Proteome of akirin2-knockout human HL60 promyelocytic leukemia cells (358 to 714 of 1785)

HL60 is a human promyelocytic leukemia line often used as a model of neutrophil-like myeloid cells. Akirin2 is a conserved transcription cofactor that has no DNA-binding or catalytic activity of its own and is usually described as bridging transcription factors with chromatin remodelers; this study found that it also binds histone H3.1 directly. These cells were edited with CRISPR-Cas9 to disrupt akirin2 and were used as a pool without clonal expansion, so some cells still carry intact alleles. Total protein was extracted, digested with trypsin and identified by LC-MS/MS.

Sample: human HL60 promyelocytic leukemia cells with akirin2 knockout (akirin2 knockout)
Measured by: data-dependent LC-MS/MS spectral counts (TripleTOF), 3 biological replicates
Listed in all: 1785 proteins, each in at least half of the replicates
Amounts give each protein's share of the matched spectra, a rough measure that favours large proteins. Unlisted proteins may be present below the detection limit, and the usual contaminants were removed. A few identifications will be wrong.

ARPC5 (Actin-related protein 2/3 complex subunit 5) [O15511]: 0.071%; EIF3F (Eukaryotic translation initiation factor 3 subunit F) [O00303]: 0.071%; PSMC5 (26S proteasome regulatory subunit 8) [P62195]: 0.071%; PSMB1 (Proteasome subunit beta type-1) [P20618]: 0.071%; PSMA5 (Proteasome subunit alpha type-5) [P28066]: 0.07%; MARS1 (Methionine--tRNA ligase, cytoplasmic) [P56192]: 0.07%; SEPTIN6 (Septin-6) [Q14141]: 0.07%; S100A8 (Protein S100-A8) [P05109]: 0.07%; NOP56 (Nucleolar protein 56) [O00567]: 0.07%; PUF60 (Poly(U)-binding-splicing factor PUF60) [Q9UHX1]: 0.07%; SNRPB/SNRPN (Small nuclear ribonucleoprotein-associated proteins B and B') [P14678]: 0.07%; NAT10 (RNA cytidine acetyltransferase) [Q9H0A0]: 0.069%; MAN2B1 (Lysosomal alpha-mannosidase) [O00754]: 0.069%; AIMP1 (Aminoacyl tRNA synthase complex-interacting multifunctional protein 1) [Q12904]: 0.069%; NOP2 (28S rRNA (cytosine(4447)-C(5))-methyltransferase) [P46087]: 0.069%; ATP6V1A (V-type proton ATPase catalytic subunit A) [P38606]: 0.069%; IDH2 (Isocitrate dehydrogenase [NADP], mitochondrial) [P48735]: 0.069%; RPN2 (Dolichyl-diphosphooligosaccharide--protein glycosyltransferase subunit 2) [P04844]: 0.069%; NSF (Vesicle-fusing ATPase) [P46459]: 0.068%; NOP58 (Nucleolar protein 58) [Q9Y2X3]: 0.068%; MAT2A (S-adenosylmethionine synthase isoform type-2) [P31153]: 0.068%; CLNS1A (Methylosome subunit pICln) [P54105]: 0.068%.
ECHS1 (Enoyl-CoA hydratase, mitochondrial) [P30084]: 0.067%; ARPC1B (Actin-related protein 2/3 complex subunit 1B) [O15143]: 0.067%; PSMD2 (26S proteasome non-ATPase regulatory subunit 2) [Q13200]: 0.067%; NACA (Nascent polypeptide-associated complex subunit alpha, muscle-specific form) [E9PAV3]: 0.067%; UBE2N (Ubiquitin-conjugating enzyme E2 N) [P61088]: 0.067%; SET (Protein SET) [Q01105]: 0.067%; WARS1 (Tryptophan--tRNA ligase, cytoplasmic) [P23381]: 0.066%; YWHAG (14-3-3 protein gamma) [P61981]: 0.066%; RRM1 (Ribonucleoside-diphosphate reductase large subunit) [P23921]: 0.066%; SF3A1 (Splicing factor 3A subunit 1) [Q15459]: 0.066%; COPG1 (Coatomer subunit gamma-1) [Q9Y678]: 0.066%; FKBP5 (Peptidyl-prolyl cis-trans isomerase FKBP5) [Q13451]: 0.066%; PSMC6 (26S proteasome regulatory subunit 10B) [P62333]: 0.066%; RPS15A (Small ribosomal subunit protein uS8) [P62244]: 0.065%; PSMB5 (Proteasome subunit beta type-5) [P28074]: 0.065%; BPI (Bactericidal permeability-increasing protein) [P17213]: 0.065%; GTF2I (General transcription factor II-I) [P78347]: 0.065%; PPP2R1A (Serine/threonine-protein phosphatase 2A 65 kDa regulatory subunit A alpha isoform) [P30153]: 0.065%; RPL14 (Large ribosomal subunit protein eL14) [P50914]: 0.065%; HNRNPAB (Heterogeneous nuclear ribonucleoprotein A/B) [D6R9P3]: 0.065%; ATP6V1B2 (V-type proton ATPase subunit B, brain isoform) [P21281]: 0.064%; PSMA4 (Proteasome subunit alpha type-4) [P25789]: 0.064%.
RPL26 (Large ribosomal subunit protein uL24) [P61254]: 0.064%; ADSL (Adenylosuccinate lyase) [P30566]: 0.064%; YWHAQ (14-3-3 protein theta) [P27348]: 0.064%; EIF3I (Eukaryotic translation initiation factor 3 subunit I) [Q13347]: 0.064%; PGM2 (Phosphopentomutase) [Q96G03]: 0.064%; MYO1G (Unconventional myosin-Ig) [B0I1T2]: 0.064%; ACTL6A (Actin-like protein 6A) [O96019]: 0.064%; RPL8 (Large ribosomal subunit protein uL2) [P62917]: 0.063%; SORD (Sorbitol dehydrogenase) [Q00796]: 0.063%; STRAP (Serine-threonine kinase receptor-associated protein) [Q9Y3F4]: 0.063%; SCP2 (Sterol carrier protein 2) [P22307]: 0.063%; GSN (Gelsolin) [P06396]: 0.063%; RBBP4 (Histone-binding protein RBBP4) [Q09028]: 0.063%; LRRC59 (Leucine-rich repeat-containing protein 59) [Q96AG4]: 0.062%; PLIN3 (Perilipin-3) [O60664]: 0.062%; VAPA (Vesicle-associated membrane protein-associated protein A) [Q9P0L0]: 0.062%; DEFA1 (Neutrophil defensin 1) [P59665]: 0.062%; SSBP1 (Single-stranded DNA-binding protein, mitochondrial) [Q04837]: 0.062%; RPL15 (Large ribosomal subunit protein eL15) [P61313]: 0.062%; PAK2 (Serine/threonine-protein kinase PAK 2) [Q13177]: 0.061%; APRT (Adenine phosphoribosyltransferase) [P07741]: 0.061%; CTSC (Dipeptidyl peptidase 1) [P53634]: 0.061%.
HNRNPUL2 (Heterogeneous nuclear ribonucleoprotein U-like protein 2) [Q1KMD3]: 0.061%; NNT (NAD(P) transhydrogenase, mitochondrial) [Q13423]: 0.061%; NPEPPS (Puromycin-sensitive aminopeptidase) [P55786]: 0.061%; PSMD1 (26S proteasome non-ATPase regulatory subunit 1) [Q99460]: 0.061%; PDHB (Pyruvate dehydrogenase E1 component subunit beta, mitochondrial) [P11177]: 0.061%; OLA1 (Obg-like ATPase 1) [Q9NTK5]: 0.061%; SF3B1 (Splicing factor 3B subunit 1) [O75533]: 0.06%; PSPC1 (Paraspeckle component 1) [Q8WXF1]: 0.06%; CHI3L1 (Chitinase-3-like protein 1) [P36222]: 0.06%; HNRNPH3 (Heterogeneous nuclear ribonucleoprotein H3) [P31942]: 0.06%; RPS17 (Small ribosomal subunit protein eS17) [P08708]: 0.06%, detected in 2 of 3; RPL17 (Large ribosomal subunit protein uL22) [P18621]: 0.06%; PSMC2 (26S proteasome regulatory subunit 7) [P35998]: 0.06%; ARCN1 (Coatomer subunit delta) [P48444]: 0.059%; CAPN1 (Calpain-1 catalytic subunit) [P07384]: 0.059%; RBMX (RNA-binding motif protein, X chromosome) [P38159]: 0.059%; SLC25A3 (Solute carrier family 25 member 3) [Q00325]: 0.059%; AZU1 (Azurocidin) [P20160]: 0.059%; GNPDA1 (Glucosamine-6-phosphate deaminase 1) [P46926]: 0.059%; ETFA (Electron transfer flavoprotein subunit alpha, mitochondrial) [P13804]: 0.059%; MIF (Macrophage migration inhibitory factor) [P14174]: 0.059%; HMGB2 (High mobility group protein B2) [P26583]: 0.059%.
FUS (RNA-binding protein FUS) [P35637]: 0.058%; EIF3A (Eukaryotic translation initiation factor 3 subunit A) [Q14152]: 0.058%; IDH1 (Isocitrate dehydrogenase [NADP] cytoplasmic) [O75874]: 0.058%; APEH (Acylamino-acid-releasing enzyme) [P13798]: 0.058%; TOMM70 (Mitochondrial import receptor subunit TOM70) [O94826]: 0.058%; GSPT1 (Eukaryotic peptide chain release factor GTP-binding subunit ERF3A) [P15170]: 0.058%; EIF3L (Eukaryotic translation initiation factor 3 subunit L) [Q9Y262]: 0.058%; PSMD12 (26S proteasome non-ATPase regulatory subunit 12) [O00232]: 0.057%; NSUN2 (RNA cytosine C(5)-methyltransferase NSUN2) [Q08J23]: 0.057%; PSMC3 (26S proteasome regulatory subunit 6A) [P17980]: 0.057%; B4DLN1 (cDNA FLJ60124, highly similar to Mitochondrial dicarboxylate carrier): 0.057%; PPP1R7 (Protein phosphatase 1 regulatory subunit 7) [Q15435]: 0.057%; RPL36 (Large ribosomal subunit protein eL36) [Q9Y3U8]: 0.057%; VPS35 (Vacuolar protein sorting-associated protein 35) [Q96QK1]: 0.057%; CDC42 (Cell division control protein 42 homolog) [P60953]: 0.057%; CDC37 (Hsp90 co-chaperone Cdc37) [Q16543]: 0.057%; CCAR2 (Cell cycle and apoptosis regulator protein 2) [Q8N163]: 0.057%; ADSS2 (Adenylosuccinate synthetase isozyme 2) [P30520]: 0.057%; CHD4 (Chromodomain-helicase-DNA-binding protein 4) [Q14839]: 0.057%; ATP5PO (ATP synthase peripheral stalk subunit OSCP, mitochondrial) [P48047]: 0.057%; CDK1 (Cyclin-dependent kinase 1) [P06493]: 0.057%; VPS4B (Vacuolar protein sorting-associated protein 4B) [O75351]: 0.056%.
PSMB8 (Proteasome subunit beta type-8) [P28062]: 0.056%; TTLL12 (Tubulin--tyrosine ligase-like protein 12) [Q14166]: 0.056%; F8W031 (DUF3456 domain-containing protein): 0.056%; UBA2 (SUMO-activating enzyme subunit 2) [Q9UBT2]: 0.056%; UBE2K (Ubiquitin-conjugating enzyme E2 K) [P61086]: 0.056%; TXNL1 (Thioredoxin-like protein 1) [O43396]: 0.056%; RAB5C (Ras-related protein Rab-5C) [P51148]: 0.056%; DDX42 (ATP-dependent RNA helicase DDX42) [Q86XP3]: 0.056%; ITGB2 (Integrin beta) [A0A494C0X7]: 0.056%; RPS19 (Small ribosomal subunit protein eS19) [P39019]: 0.056%; RPL11 (Large ribosomal subunit protein uL5) [P62913]: 0.055%; ATP5F1C (ATP synthase F(1) complex subunit gamma, mitochondrial) [P36542]: 0.055%; RPS6 (Small ribosomal subunit protein eS6) [P62753]: 0.055%; PSMD13 (26S proteasome non-ATPase regulatory subunit 13) [Q9UNM6]: 0.055%; PRTN3 (Myeloblastin) [P24158]: 0.055%; ERP44 (Endoplasmic reticulum resident protein 44) [Q9BS26]: 0.055%; G6PD (Glucose-6-phosphate 1-dehydrogenase) [P11413]: 0.055%; AKR1A1 (Aldo-keto reductase family 1 member A1) [P14550]: 0.055%; ALYREF (THO complex subunit 4) [Q86V81]: 0.055%; RPL38 (Large ribosomal subunit protein eL38) [P63173]: 0.054%; ATAD3A (ATPase family AAA domain-containing protein 3A) [Q9NVI7]: 0.054%; LTA4H (Leukotriene A-4 hydrolase) [P09960]: 0.054%.
NUP210 (Nuclear pore membrane glycoprotein 210) [Q8TEM1]: 0.054%; GCA (Grancalcin) [P28676]: 0.054%; PSMC4 (26S proteasome regulatory subunit 6B) [P43686]: 0.054%; SNRPD3 (Small nuclear ribonucleoprotein Sm D3) [P62318]: 0.054%; TPP2 (Tripeptidyl-peptidase 2) [P29144]: 0.054%; SRRT (Serrate RNA effector molecule homolog) [Q9BXP5]: 0.053%; AIFM1 (Apoptosis-inducing factor 1, mitochondrial) [O95831]: 0.053%; PPA2 (Inorganic pyrophosphatase 2, mitochondrial) [Q9H2U2]: 0.053%; RPL22 (Large ribosomal subunit protein eL22) [P35268]: 0.053%; NANS (N-acetylneuraminate-9-phosphate synthase) [Q9NR45]: 0.053%; PTGES3 (Prostaglandin E synthase 3) [Q15185]: 0.053%; EZR (Ezrin) [P15311]: 0.053%; PRDX4 (Peroxiredoxin-4) [Q13162]: 0.053%; DNM2 (Dynamin-2) [P50570]: 0.053%; ADH5 (Alcohol dehydrogenase class-3) [P11766]: 0.053%; SSR4 (Translocon-associated protein subunit delta) [P51571]: 0.053%; CAPG (Macrophage-capping protein) [P40121]: 0.052%; MAPK1 (Mitogen-activated protein kinase 1) [P28482]: 0.052%; RPS10 (Small ribosomal subunit protein eS10) [P46783]: 0.052%; SUB1 (Activated RNA polymerase II transcriptional coactivator p15) [P53999]: 0.052%; CMPK1 (UMP-CMP kinase) [P30085]: 0.052%; EIF3M (Eukaryotic translation initiation factor 3 subunit M) [Q7L2H7]: 0.052%.
RPL27A (Large ribosomal subunit protein uL15) [P46776]: 0.052%; PDCD4 (Programmed cell death protein 4) [Q53EL6]: 0.052%; SNU13 (NHP2-like protein 1) [P55769]: 0.052%; RPL21 (Large ribosomal subunit protein eL21) [P46778]: 0.052%; ANXA4 (Annexin A4) [P09525]: 0.052%; RAD23B (UV excision repair protein RAD23 homolog B) [P54727]: 0.051%; NOMO3/NOMO1/NOMO2 (BOS complex subunit NOMO3) [P69849]: 0.051%; PSME3 (Proteasome activator complex subunit 3) [P61289]: 0.051%; EIF2S3 (Eukaryotic translation initiation factor 2 subunit 3) [P41091]: 0.051%; COTL1 (Coactosin-like protein) [Q14019]: 0.051%; SNRPA (U1 small nuclear ribonucleoprotein A) [P09012]: 0.051%; TOP2A (DNA topoisomerase 2-alpha) [P11388]: 0.051%; NIT2 (Omega-amidase NIT2) [Q9NQR4]: 0.051%; U2AF1 (Splicing factor U2AF 35 kDa subunit) [Q01081]: 0.051%; PCMT1 (Protein-L-isoaspartate(D-aspartate) O-methyltransferase) [P22061]: 0.05%; UGP2 (UTP--glucose-1-phosphate uridylyltransferase) [Q16851]: 0.05%; RPL18A (Large ribosomal subunit protein eL20) [Q02543]: 0.05%; IRF2BP2 (Interferon regulatory factor 2-binding protein 2) [Q7Z5L9]: 0.05%; ARPC4 (Actin-related protein 2/3 complex subunit 4) [P59998]: 0.05%; TCEA1 (Transcription elongation factor A protein 1) [P23193]: 0.05%; TPT1 (Translationally-controlled tumor protein) [P13693]: 0.05%; HARS1 (Histidine--tRNA ligase, cytoplasmic) [P12081]: 0.05%.
SARS1 (Serine--tRNA ligase, cytoplasmic) [P49591]: 0.05%; SRSF9 (Serine/arginine-rich splicing factor 9) [Q13242]: 0.05%; ST13 (Hsc70-interacting protein) [P50502]: 0.05%; RPS24 (Small ribosomal subunit protein eS24) [P62847]: 0.049%; CS (Citrate synthase, mitochondrial) [O75390]: 0.049%; RCC1 (Regulator of chromosome condensation) [P18754]: 0.049%; TWF2 (Twinfilin-2) [Q6IBS0]: 0.049%; LMNA (Prelamin-A/C) [P02545]: 0.049%; SRP68 (Signal recognition particle subunit SRP68) [Q9UHB9]: 0.049%; GLO1 (Lactoylglutathione lyase) [Q04760]: 0.049%; RAP1B (Ras-related protein Rap-1b) [P61224]: 0.049%; SH3KBP1 (SH3 domain-containing kinase-binding protein 1) [Q96B97]: 0.049%; NAPA (Alpha-soluble NSF attachment protein) [P54920]: 0.049%; HSD17B4 (Peroxisomal multifunctional enzyme type 2) [P51659]: 0.049%; DRG1 (Developmentally-regulated GTP-binding protein 1) [Q9Y295]: 0.048%; SRPRA (Signal recognition particle receptor subunit alpha) [P08240]: 0.048%; SMARCA5 (SWI/SNF-related matrix-associated actin-dependent regulator of chromatin subfamily A member 5) [O60264]: 0.048%; FH (Fumarate hydratase, mitochondrial) [P07954]: 0.048%; RPL35A (Large ribosomal subunit protein eL33) [P18077]: 0.048%; COLGALT1 (Procollagen galactosyltransferase 1) [Q8NBJ5]: 0.048%; PSME2 (Proteasome activator complex subunit 2) [Q9UL46]: 0.048%; TXNDC5 (Thioredoxin domain-containing protein 5) [Q8NBS9]: 0.048%.
HDGF (Hepatoma-derived growth factor) [P51858]: 0.047%; CSDE1 (Cold shock domain-containing protein E1) [O75534]: 0.047%; RPS27 (Small ribosomal subunit protein eS27) [P42677]: 0.047%; ESYT1 (Extended synaptotagmin-1) [Q9BSJ8]: 0.047%; DCTPP1 (dCTP pyrophosphatase 1) [Q9H773]: 0.047%; RPS20 (Small ribosomal subunit protein uS10) [P60866]: 0.047%; VRK1 (Serine/threonine-protein kinase VRK1) [Q99986]: 0.047%; KHDRBS1 (KH domain-containing, RNA-binding, signal transduction-associated protein 1) [Q07666]: 0.047%; PSMC1 (26S proteasome regulatory subunit 4) [P62191]: 0.047%; GET3 (ATPase GET3) [O43681]: 0.047%; PPIH (Peptidyl-prolyl cis-trans isomerase H) [O43447]: 0.047%; AGPS (Alkyldihydroxyacetonephosphate synthase, peroxisomal) [O00116]: 0.047%; CBX3 (Chromobox protein homolog 3) [Q13185]: 0.046%; CSK (Tyrosine-protein kinase CSK) [P41240]: 0.046%; NAA50 (N-alpha-acetyltransferase 50) [Q9GZZ1]: 0.046%; SPTBN1 (Spectrin beta chain, non-erythrocytic 1) [Q01082]: 0.046%; UBE2L3 (Ubiquitin-conjugating enzyme E2 L3) [P68036]: 0.046%; DDX19A (ATP-dependent RNA helicase DDX19A) [Q9NUU7]: 0.046%; CDC5L (Cell division cycle 5-like protein) [Q99459]: 0.046%; SF3A3 (Splicing factor 3A subunit 3) [Q12874]: 0.046%; PDCD5 (Programmed cell death protein 5) [O14737]: 0.046%; GLRX3 (Glutaredoxin-3) [O76003]: 0.046%.
SNX3 (Sorting nexin-3) [O60493]: 0.046%; ACTR1A (Alpha-centractin) [P61163]: 0.045%; DPP3 (Dipeptidyl peptidase 3) [Q9NY33]: 0.045%; ANP32E (Acidic leucine-rich nuclear phosphoprotein 32 family member E) [Q9BTT0]: 0.045%; SEC23B (Protein transport protein Sec23B) [Q15437]: 0.045%; TMED10 (Transmembrane emp24 domain-containing protein 10) [P49755]: 0.045%; FBL (rRNA 2'-O-methyltransferase fibrillarin) [P22087]: 0.045%; CAPRIN1 (Caprin-1) [Q14444]: 0.044%; MGST1 (Microsomal glutathione S-transferase 1) [P10620]: 0.044%; ACO2 (Aconitate hydratase, mitochondrial) [Q99798]: 0.044%; FEN1 (Flap endonuclease 1) [P39748]: 0.044%; ELMO1 (Engulfment and cell motility protein 1) [Q92556]: 0.044%; PSMB2 (Proteasome subunit beta type-2) [P49721]: 0.044%; EIF4H (Eukaryotic translation initiation factor 4H) [Q15056]: 0.044%; EIF2S2 (Eukaryotic translation initiation factor 2 subunit 2) [P20042]: 0.044%; IDH3A (Isocitrate dehydrogenase [NAD] subunit alpha, mitochondrial) [P50213]: 0.043%; SAFB (Scaffold attachment factor B1) [Q15424]: 0.043%; SNRPA1 (U2 small nuclear ribonucleoprotein A') [P09661]: 0.043%; RPS15 (Small ribosomal subunit protein uS19) [P62841]: 0.043%; COPE (Coatomer subunit epsilon) [O14579]: 0.043%; SEPTIN7 (Septin-7) [Q16181]: 0.043%; EIF6 (Eukaryotic translation initiation factor 6) [P56537]: 0.042%.
PSMD4 (26S proteasome non-ATPase regulatory subunit 4) [P55036]: 0.042%; AHSA1 (Activator of 90 kDa heat shock protein ATPase homolog 1) [O95433]: 0.042%; HSPA4L (Heat shock 70 kDa protein 4L) [O95757]: 0.042%; UQCRC2 (Cytochrome b-c1 complex subunit 2, mitochondrial) [P22695]: 0.042%; ELANE (Neutrophil elastase) [P08246]: 0.042%; PGLS (6-phosphogluconolactonase) [O95336]: 0.042%; EIF3CL/EIF3C (Eukaryotic translation initiation factor 3 subunit C-like protein) [B5ME19]: 0.042%; RSL1D1 (Ribosomal L1 domain-containing protein 1) [O76021]: 0.042%; CPSF6 (Cleavage and polyadenylation specificity factor subunit 6) [Q16630]: 0.042%; LRRC47 (Leucine-rich repeat-containing protein 47) [Q8N1G4]: 0.042%; PDCD11 (Protein RRP5 homolog) [Q14690]: 0.042%; DLAT (Dihydrolipoyllysine-residue acetyltransferase component of pyruvate dehydrogenase complex, mitochondrial) [P10515]: 0.041%; BUB3 (Mitotic checkpoint protein BUB3) [O43684]: 0.041%; AHNAK (Neuroblast differentiation-associated protein AHNAK) [Q09666]: 0.041%; SRP9 (Signal recognition particle 9 kDa protein) [P49458]: 0.041%; ATP1A1 (Sodium/potassium-transporting ATPase subunit alpha-1) [P05023]: 0.041%; GRK2 (Beta-adrenergic receptor kinase 1) [P25098]: 0.041%; LARP1 (La-related protein 1) [Q6PKG0]: 0.041%; TBCA (Tubulin-specific chaperone A) [O75347]: 0.041%; PITPNB (Phosphatidylinositol transfer protein beta isoform) [P48739]: 0.041%; GNB1 (Guanine nucleotide-binding protein G(I)/G(S)/G(T) subunit beta-1) [P62873]: 0.041%; DLD (Dihydrolipoyl dehydrogenase, mitochondrial) [P09622]: 0.041%.
RPA1 (Replication protein A 70 kDa DNA-binding subunit) [P27694]: 0.04%; POLD1 (DNA polymerase delta catalytic subunit) [P28340]: 0.04%; EIF3H (Eukaryotic translation initiation factor 3 subunit H) [O15372]: 0.04%; PABPN1 (Polyadenylate-binding protein 2) [Q86U42]: 0.04%; ABCF1 (ATP-binding cassette sub-family F member 1) [Q8NE71]: 0.04%; FKBP1A (Peptidyl-prolyl cis-trans isomerase FKBP1A) [P62942]: 0.04%; USP5 (Ubiquitin carboxyl-terminal hydrolase 5) [P45974]: 0.04%; ARPC3 (Actin-related protein 2/3 complex subunit 3) [O15145]: 0.04%; ELOC (Elongin-C) [Q15369]: 0.04%; DNAJB11 (DnaJ homolog subfamily B member 11) [Q9UBS4]: 0.04%; UBE2V1 (Ubiquitin-conjugating enzyme E2 variant 1) [Q13404]: 0.04%; PRMT5 (Protein arginine N-methyltransferase 5) [O14744]: 0.039%; TOMM22 (Mitochondrial import receptor subunit TOM22 homolog) [Q9NS69]: 0.039%; RAB1B (Ras-related protein Rab-1B) [Q9H0U4]: 0.039%; RALY (RNA-binding protein Raly) [Q9UKM9]: 0.039%; NUCB2 (Nucleobindin-2) [P80303]: 0.039%; DNM1L (Dynamin-1-like protein) [O00429]: 0.039%; MYO1F (Unconventional myosin-If) [O00160]: 0.039%; PSMD14 (26S proteasome non-ATPase regulatory subunit 14) [O00487]: 0.039%; PSMD6 (26S proteasome non-ATPase regulatory subunit 6) [Q15008]: 0.039%; NAA15 (N-alpha-acetyltransferase 15, NatA auxiliary subunit) [Q9BXJ9]: 0.039%; EFHD2 (EF-hand domain-containing protein D2) [Q96C19]: 0.039%.
SLC25A6 (ADP/ATP translocase 3) [P12236]: 0.039%; IARS2 (Isoleucine--tRNA ligase, mitochondrial) [Q9NSE4]: 0.039%; UNC13D (Protein unc-13 homolog D) [Q70J99]: 0.039%; GRPEL1 (GrpE protein homolog 1, mitochondrial) [Q9HAV7]: 0.039%; SRI (Sorcin) [P30626]: 0.039%; RBBP7 (Histone-binding protein RBBP7) [Q16576]: 0.038%; BOLA2 (BolA-like protein 2) [Q9H3K6]: 0.038%; HNRNPUL1 (Heterogeneous nuclear ribonucleoprotein U-like protein 1) [Q9BUJ2]: 0.038%; SAE1 (SUMO-activating enzyme subunit 1) [Q9UBE0]: 0.038%; RPS26 (Small ribosomal subunit protein eS26) [P62854]: 0.038%; EIF3G (Eukaryotic translation initiation factor 3 subunit G) [O75821]: 0.038%; SUCLG2 (Succinate--CoA ligase [GDP-forming] subunit beta, mitochondrial) [Q96I99]: 0.038%; HINT1 (Adenosine 5'-monophosphoramidase HINT1) [P49773]: 0.038%; EIF3E (Eukaryotic translation initiation factor 3 subunit E) [P60228]: 0.038%; PDIA5 (Protein disulfide-isomerase A5) [Q14554]: 0.038%; U2AF2 (Splicing factor U2AF 65 kDa subunit) [P26368]: 0.038%; RPL28 (Large ribosomal subunit protein eL28) [P46779]: 0.038%; CBR1 (Carbonyl reductase [NADPH] 1) [P16152]: 0.038%; RPS28 (Small ribosomal subunit protein eS28) [P62857]: 0.038%; RANBP2 (E3 SUMO-protein ligase RanBP2) [P49792]: 0.038%; PRKCD (Protein kinase C delta type) [Q05655]: 0.038%; GNAI2 (Guanine nucleotide-binding protein G(i) subunit alpha-2) [P04899]: 0.037%.
SQOR (Sulfide:quinone oxidoreductase, mitochondrial) [Q9Y6N5]: 0.037%; DCXR (L-xylulose reductase) [Q7Z4W1]: 0.037%; FAH (Fumarylacetoacetase) [P16930]: 0.037%; ANXA7 (Annexin A7) [P20073]: 0.037%; SRPRB (Signal recognition particle receptor subunit beta) [Q9Y5M8]: 0.037%; CUTA (Protein CutA) [O60888]: 0.037%; SSR1 (Translocon-associated protein subunit alpha) [P43307]: 0.037%; ETF1 (Eukaryotic peptide chain release factor subunit 1) [P62495]: 0.037%; FDPS (Farnesyl pyrophosphate synthase) [P14324]: 0.037%; G3BP1 (Ras GTPase-activating protein-binding protein 1) [Q13283]: 0.037%; STOML2 (Stomatin-like protein 2, mitochondrial) [Q9UJZ1]: 0.036%; SEC31A (Protein transport protein Sec31A) [O94979]: 0.036%; NAP1L4 (Nucleosome assembly protein 1-like 4) [Q99733]: 0.036%; COX5A (Cytochrome c oxidase subunit 5A, mitochondrial) [P20674]: 0.036%; TXNDC12 (Thioredoxin domain-containing protein 12) [O95881]: 0.036%; RANBP1 (Ran-specific GTPase-activating protein) [P43487]: 0.036%; CSNK2A1/CSNK2A3 (Casein kinase II subunit alpha) [P68400]: 0.036%; SH3BGRL (Adapter SH3BGRL) [O75368]: 0.036%; RPL35 (Large ribosomal subunit protein uL29) [P42766]: 0.036%; DLST (Dihydrolipoyllysine-residue succinyltransferase component of 2-oxoglutarate dehydrogenase complex, mitochondrial) [P36957]: 0.036%; ASS1 (Argininosuccinate synthase) [P00966]: 0.036%; TFAM (Transcription factor A, mitochondrial) [Q00059]: 0.036%.
PNPT1 (Polyribonucleotide nucleotidyltransferase 1, mitochondrial) [Q8TCS8]: 0.036%; MSH6 (DNA mismatch repair protein Msh6) [P52701]: 0.036%; EEF1E1 (Eukaryotic translation elongation factor 1 epsilon-1) [O43324]: 0.036%; DBI (Acyl-CoA-binding protein) [P07108]: 0.035%; NPM3 (Nucleoplasmin-3) [O75607]: 0.035%; RPS25 (Small ribosomal subunit protein eS25) [P62851]: 0.035%; BSG (Basigin) [P35613]: 0.035%; ADK (Adenosine kinase) [P55263]: 0.035%; SARNP (SAP domain-containing ribonucleoprotein) [P82979]: 0.035%; EIF5 (Eukaryotic translation initiation factor 5) [P55010]: 0.035%; MRTO4 (mRNA turnover protein 4 homolog) [Q9UKD2]: 0.035%; PUS1 (Pseudouridylate synthase 1 homolog) [Q9Y606]: 0.035%; GNL3 (Guanine nucleotide-binding protein-like 3) [Q9BVP2]: 0.035%; CTPS1 (CTP synthase 1) [P17812]: 0.035%; MTA2 (Metastasis-associated protein MTA2) [O94776]: 0.035%; ANP32B (Acidic leucine-rich nuclear phosphoprotein 32 family member B) [Q92688]: 0.035%; RBM39 (RNA-binding protein 39) [Q14498]: 0.035%; SRP72 (Signal recognition particle subunit SRP72) [O76094]: 0.034%; AP2A1 (AP-2 complex subunit alpha-1) [O95782]: 0.034%; GATD3 (Glutamine amidotransferase-like class 1 domain-containing protein 3, mitochondrial) [P0DPI2]: 0.034%; SNRPF (Small nuclear ribonucleoprotein F) [P62306]: 0.034%; WDR12 (Ribosome biogenesis protein WDR12) [Q9GZL7]: 0.034%.
UMPS (Uridine 5'-monophosphate synthase) [P11172]: 0.034%; ERO1A (ERO1-like protein alpha) [Q96HE7]: 0.034%; NDUFS3 (NADH dehydrogenase [ubiquinone] iron-sulfur protein 3, mitochondrial) [O75489]: 0.034%; YWHAH (14-3-3 protein eta) [Q04917]: 0.034%; EIF3K (Eukaryotic translation initiation factor 3 subunit K) [Q9UBQ5]: 0.034%.